## Gallus gallus PCYOX1L, Prenylcys_lyase domain-containing protein

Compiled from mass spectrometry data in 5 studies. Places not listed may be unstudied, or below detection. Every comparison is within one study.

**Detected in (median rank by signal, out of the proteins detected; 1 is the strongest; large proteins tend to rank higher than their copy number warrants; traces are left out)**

* chondrogenic micromass culture  no. 2300 of 5900 (1 study)
* DT40 cells  no. 2500 of 6100 (1 study)
* midbrain  no. 3200 of 5800 (1 study)
* brain  no. 3500 of 6300 (1 study)

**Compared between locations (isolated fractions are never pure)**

* migrasomes (collagen) vs cell body — Gallus gallus embryo cells — 2.6-fold higher (n=3)
* migrasomes (trypsin) vs cell body — Gallus gallus embryo cells — 2.5-fold higher (n=2)